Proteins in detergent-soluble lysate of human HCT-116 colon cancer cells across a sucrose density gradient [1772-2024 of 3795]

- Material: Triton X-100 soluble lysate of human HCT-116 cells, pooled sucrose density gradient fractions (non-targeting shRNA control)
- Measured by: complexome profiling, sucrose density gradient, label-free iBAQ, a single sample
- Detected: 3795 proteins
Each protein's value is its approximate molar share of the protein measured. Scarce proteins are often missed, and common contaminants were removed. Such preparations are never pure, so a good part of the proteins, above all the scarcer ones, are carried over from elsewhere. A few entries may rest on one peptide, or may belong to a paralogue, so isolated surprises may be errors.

symbol	name	amount (ppm)
EPRS1	Bifunctional glutamate/proline--tRNA ligase	19
OXSR1	Serine/threonine-protein kinase OSR1	19
CRB3	Protein crumbs homolog 3	19
NUP93	Nuclear pore complex protein Nup93	19
SLC25A20	Mitochondrial carnitine/acylcarnitine carrier protein	19
ACTN1	Alpha-actinin-1	19
RAC3	Ras-related C3 botulinum toxin substrate 3	19
RPL37A	60S ribosomal protein L37a	19
SLC30A5	Proton-coupled zinc antiporter SLC30A5	19
NXN	Nucleoredoxin	19
MTDH	Protein LYRIC	19
TLCD1	TLC domain-containing protein 1	18
NEFM	Neurofilament medium polypeptide	18
PEX12	Peroxisome assembly protein 12	18
EDC4	Enhancer of mRNA-decapping protein 4	18
PBK	Lymphokine-activated killer T-cell-originated protein kinase	18
SRRM2	Serine/arginine repetitive matrix protein 2	18
TUBB8	Tubulin beta-8 chain	18
DRG1	Developmentally-regulated GTP-binding protein 1	18
YIF1B	Protein YIF1B	18
CKMT1A	Creatine kinase U-type, mitochondrial	18
MTX1	Metaxin-1	18
DDRGK1	DDRGK domain-containing protein 1	18
FANCD2	Fanconi anemia group D2 protein	18
TOMM70	Mitochondrial import receptor subunit TOM70	18
VKORC1L1	Vitamin K epoxide reductase complex subunit 1-like protein 1	18
RAB11A	Ras-related protein Rab-11A	18
CCDC167	Coiled-coil domain-containing protein 167	18
EMC8	ER membrane protein complex subunit 8	18
DDAH2	Putative hydrolase DDAH2	18
PSMD1	26S proteasome non-ATPase regulatory subunit 1	18
PDLIM7	PDZ and LIM domain protein 7	18
THOP1	Thimet oligopeptidase	18
LEPROTL1	Leptin receptor overlapping transcript-like 1	18
RDH10	Retinol dehydrogenase 10	18
ALG12	Dol-P-Man:Man(7)GlcNAc(2)-PP-Dol alpha-1,6-mannosyltransferase	18
CFL2	Cofilin-2	18
HAGH	Hydroxyacylglutathione hydrolase, mitochondrial	18
MYO1C	Unconventional myosin-Ic	18
COX17	Cytochrome c oxidase copper chaperone	18
CD276	CD276 antigen	18
PSENEN	Gamma-secretase subunit PEN-2	18
SAAL1	Protein SAAL1	18
MPC2	Mitochondrial pyruvate carrier	18
SH3GL1	Endophilin-A2	18
PTGES3L-AARSD1	PTGES3L-AARSD1 readthrough	18
ABHD6	Monoacylglycerol lipase ABHD6	17
USP10	Ubiquitin carboxyl-terminal hydrolase 10	17
SLC17A5	Sialin	17
MTARC2	Mitochondrial amidoxime reducing component 2	17
PIN4	Peptidyl-prolyl cis-trans isomerase NIMA-interacting 4	17
ZDHHC5	Palmitoyltransferase ZDHHC5	17
TARS1	Threonine--tRNA ligase 1, cytoplasmic	17
TBL2	Transducin beta-like protein 2	17
RFK	Riboflavin kinase	17
ABCB7	Iron-sulfur clusters transporter ABCB7, mitochondrial	17
ZFPL1	Zinc finger protein-like 1	17
GMPPA	Mannose-1-phosphate guanylyltransferase regulatory subunit alpha	17
LUC7L	LUC7-like (S. cerevisiae)	17
ATP6V1E1	V-type proton ATPase subunit E 1	17
EIF2B1	Translation initiation factor eIF2B subunit alpha	17
NAA10	N-alpha-acetyltransferase 10	17
HMBS	Porphobilinogen deaminase	17
CCAR2	Cell cycle and apoptosis regulator protein 2	17
DHX15	ATP-dependent RNA helicase DHX15	17
NUP155	Nuclear pore complex protein Nup155	17
ALG5	Dolichyl-phosphate beta-glucosyltransferase	17
SMIM7	Small integral membrane protein 7	17
NIBAN2	Protein Niban 2	17
NCAPD2	Condensin complex subunit 1	17
FAS	Tumor necrosis factor receptor superfamily member 6	17
WDR61	WD repeat-containing protein 61	17
PPOX	Protoporphyrinogen oxidase	17
LIME1	Lck-interacting transmembrane adapter 1	17
CA13	Carbonic anhydrase 13	17
MEAK7	MTOR-associated protein MEAK7	17
YIF1A	Protein YIF1A	17
VBP1	Prefoldin subunit 3	16
DCAF16	DDB1- and CUL4-associated factor 16	16
POTEE	POTE ankyrin domain family member E	16
GDI1	Rab GDP dissociation inhibitor alpha	16
EWSR1	RNA-binding protein EWS	16
SRP72	Signal recognition particle subunit SRP72	16
FAM241A	Uncharacterized protein FAM241A	16
NOC2L	Nucleolar complex protein 2 homolog	16
BST2	Bone marrow stromal antigen 2	16
USO1	General vesicular transport factor p115	16
AK4	Adenylate kinase 4, mitochondrial	16
POMP	Proteasome maturation protein	16
MXRA7	Matrix-remodeling-associated protein 7	16
ANAPC7	Anaphase-promoting complex subunit 7	16
STX8	Syntaxin-8	16
TRIP10	Cdc42-interacting protein 4	16
GPN1	GPN-loop GTPase 1	16
XPO6	Exportin-6	16
GTF2I	General transcription factor II-I	16
PLIN2	Perilipin-2	16
ABHD17B	Alpha/beta hydrolase domain-containing protein 17B	16
CERS5	Ceramide synthase 5	16
DAGLB	Sn1-specific diacylglycerol lipase beta	16
NELFA	Negative elongation factor A	16
ACAD9	Complex I assembly factor ACAD9, mitochondrial	16
DNASE2	Deoxyribonuclease-2-alpha	16
RAB25	Ras-related protein Rab-25	16
NDUFC2	NADH dehydrogenase [ubiquinone] 1 subunit C2	16
OGA	Protein O-GlcNAcase	16
SUCLG2	Succinate--CoA ligase [GDP-forming] subunit beta, mitochondrial	16
SLC30A1	Proton-coupled zinc antiporter SLC30A1	16
DNAJB4	DnaJ homolog subfamily B member 4	16
TMEM189	HCG2044780, isoform CRA_b	16
SLC22A18	Solute carrier family 22 member 18	16
EIF3M	Eukaryotic translation initiation factor 3 subunit M	16
EIF4G2	Eukaryotic translation initiation factor 4 gamma 2	16
CASP7	Caspase-7	16
GHDC	GH3 domain-containing protein	15
RPL28	60S ribosomal protein L28	15
BORCS7-ASMT	BORCS7-ASMT readthrough (NMD candidate)	15
ENO2	Gamma-enolase	15
SELENOK	Selenoprotein K	15
GLRX3	Glutaredoxin-3	15
LSS	Lanosterol synthase	15
PACC1	Proton-activated chloride channel	15
MREG	Melanoregulin	15
MOSPD1	Motile sperm domain-containing protein 1	15
STX18	Syntaxin-18	15
CMC2	COX assembly mitochondrial protein 2 homolog	15
HMGA2	High mobility group protein HMGI-C	15
CADM4	Cell adhesion molecule 4	15
DERL2	Derlin-2	15
FXR1	Fragile X mental retardation syndrome-related protein 1	15
SNRPC	U1 small nuclear ribonucleoprotein C	15
NCAPG	Condensin complex subunit 3	15
MATR3	Matrin-3	15
TMEM237	Transmembrane protein 237	15
TMEM184C	Transmembrane protein 184C	15
AASDHPPT	L-aminoadipate-semialdehyde dehydrogenase-phosphopantetheinyl transferase	15
ARMT1	Damage-control phosphatase ARMT1	15
HNRNPH3	Heterogeneous nuclear ribonucleoprotein H3	15
TGOLN2	Trans-Golgi network integral membrane protein 2	15
POLR2K	DNA-directed RNA polymerases I, II, and III subunit RPABC4	15
WDR5	WD repeat-containing protein 5	15
HSD17B7	3-keto-steroid reductase/17-beta-hydroxysteroid dehydrogenase 7	15
TLCD3A	TLC domain-containing protein 3A	15
NDUFS5	NADH dehydrogenase [ubiquinone] iron-sulfur protein 5	15
DHRS3	Short-chain dehydrogenase/reductase 3	15
TMUB2	Transmembrane and ubiquitin-like domain-containing protein 2	15
CAD	CAD protein	15
RPL31	Large ribosomal subunit protein eL31	15
TRABD	TraB domain-containing protein	15
INTS5	Integrator complex subunit 5	15
STX6	Syntaxin-6	15
FAM234A	Protein FAM234A	15
GPR180	Integral membrane protein GPR180	14
OCIAD2	OCIA domain-containing protein 2	14
AP3B1	AP-3 complex subunit beta-1	14
UGGT1	UDP-glucose:glycoprotein glucosyltransferase 1	14
COG8	Conserved oligomeric Golgi complex subunit 8	14
SH3KBP1	SH3 domain-containing kinase-binding protein 1	14
CSDE1	Cold shock domain-containing protein E1	14
MAIP1	m-AAA protease-interacting protein 1, mitochondrial	14
ABCC4	ATP-binding cassette sub-family C member 4	14
CDK4	Cyclin-dependent kinase 4	14
GMPPB	Mannose-1-phosphate guanylyltransferase catalytic subunit beta	14
SFXN4	Sideroflexin-4	14
HSP90AB4P	Putative heat shock protein HSP 90-beta 4	14
TAP2	Antigen peptide transporter 2	14
MTHFD1L	Monofunctional C1-tetrahydrofolate synthase, mitochondrial	14
C16orf58	RUS1 family protein C16orf58	14
GIPC1	PDZ domain-containing protein GIPC1	14
EMG1	Ribosomal RNA small subunit methyltransferase NEP1	14
YARS2	Tyrosine--tRNA ligase, mitochondrial	14
DPYSL2	Dihydropyrimidinase-related protein 2	14
EIF3G	Eukaryotic translation initiation factor 3 subunit G	14
RAD21	Double-strand-break repair protein rad21 homolog	14
FAM98B	Protein FAM98B	14
CZIB	CXXC motif containing zinc binding protein	14
VMA22	Vacuolar ATPase assembly protein VMA22	14
DLST	Dihydrolipoyllysine-residue succinyltransferase component of 2-oxoglutarate dehydrogenase complex, mitochondrial	14
TM9SF1	Transmembrane 9 superfamily member	14
S100A8	Protein S100-A8	14
PDXP	Chronophin	14
COQ9	Ubiquinone biosynthesis protein COQ9, mitochondrial	14
DNAJC11	DnaJ homolog subfamily C member 11	14
TOMM34	Mitochondrial import receptor subunit TOM34	14
LSM4	U6 snRNA-associated Sm-like protein LSm4	14
EIF3C	Eukaryotic translation initiation factor 3 subunit C	14
DDX19A	ATP-dependent RNA helicase DDX19A	14
STX5	Syntaxin-5	14
ARFRP1	ADP-ribosylation factor-related protein 1	14
PPP6R3	Serine/threonine-protein phosphatase 6 regulatory subunit 3	14
MOV10	Mov10, Moloney leukemia virus 10, homolog (Mouse), isoform CRA_a	14
ALG3	Dol-P-Man:Man(5)GlcNAc(2)-PP-Dol alpha-1,3-mannosyltransferase	14
PSME3IP1	PSME3-interacting protein	14
FUBP3	Far upstream element-binding protein 3	14
INTS1	Integrator complex subunit 1	13
SQLE	Squalene monooxygenase	13
RPL7	Large ribosomal subunit protein uL30	13
SF3A1	Splicing factor 3A subunit 1	13
HAT1	Histone acetyltransferase type B catalytic subunit	13
SLC4A2	Anion exchange protein 2	13
FNTA	Farnesyltransferase, CAAX box, alpha, isoform CRA_c	13
MCAM	Cell surface glycoprotein MUC18	13
SLC12A6	Solute carrier family 12 member 6	13
NECTIN2	Nectin-2	13
SMC4	Structural maintenance of chromosomes protein	13
SEC23A	Protein transport protein Sec23A	13
CLNS1A	Methylosome subunit pICln	13
PPM1B	Protein phosphatase 1B	13
PSME2	Proteasome activator complex subunit 2	13
FAF2	FAS-associated factor 2	13
ESRP1	Epithelial splicing regulatory protein 1	13
CDH3	Cadherin-3	13
RANBP3	Ran-binding protein 3	13
FAT1	Protocadherin Fat 1	13
ATP2B4	Plasma membrane calcium-transporting ATPase 4	13
TYMP	Thymidine phosphorylase	13
MAPK15	Mitogen-activated protein kinase 15	13
ATP13A1	Endoplasmic reticulum transmembrane helix translocase	13
S100A9	Protein S100-A9	13
DIAPH1	Protein diaphanous homolog 1	13
COPS8	COP9 signalosome complex subunit 8	13
NAP1L4	Nucleosome assembly protein 1-like 4	13
PDE6D	Retinal rod rhodopsin-sensitive cGMP 3',5'-cyclic phosphodiesterase subunit delta	13
TEX264	Testis-expressed protein 264	13
PSMC3	26S proteasome regulatory subunit 6A	13
ACO2	Aconitate hydratase, mitochondrial	13
HSD17B8	(3R)-3-hydroxyacyl-CoA dehydrogenase	13
CRLF3	Cytokine receptor-like factor 3	13
ARPC4-TTLL3	Actin-related protein 2/3 complex subunit 4	13
MSN	Moesin	13
MCM5	DNA replication licensing factor MCM5	13
HEATR6	HEAT repeat-containing protein 6	13
A0A1W2PNV4	Actin-related protein 2/3 complex subunit 1A	13
METTL26	Methyltransferase-like 26	13
PDCD5	Programmed cell death protein 5	13
VPS25	Vacuolar protein-sorting-associated protein 25	13
TCF3	Transcription factor E2-alpha	13
GTF2B	Transcription initiation factor IIB	13
ME1	NADP-dependent malic enzyme	13
IDH3G	Isocitrate dehydrogenase	13
PELO	Protein pelota homolog	13
TSEN34	tRNA-splicing endonuclease subunit Sen34	12
SHTN1	Shootin-1	12
FAM114A2	Protein FAM114A2	12
VARS1	Valine--tRNA ligase	12
NUP188	Nucleoporin NUP188	12
PHLDA2	Pleckstrin homology-like domain family A member 2	12
GHITM	Growth hormone-inducible transmembrane protein	12
FUNDC1	FUN14 domain-containing protein 1	12
ZSWIM7	Zinc finger SWIM domain-containing protein 7	12
UFL1	E3 UFM1-protein ligase 1	12
GET4	Golgi to ER traffic protein 4 homolog	12
NRDC	Nardilysin	12